# MGAL_10B057153, Cytosolic nonspecific dipeptidase, Mytilus galloprovincialis [A0A8B6GU63]

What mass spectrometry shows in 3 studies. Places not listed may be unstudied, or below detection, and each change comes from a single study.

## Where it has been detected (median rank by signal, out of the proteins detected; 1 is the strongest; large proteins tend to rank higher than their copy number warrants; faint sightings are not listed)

* hemocytes; #290 of 1100 (1 study)
* gill; #790 of 3600 (1 study)
* oocytes; #1300 of 2700 (1 study)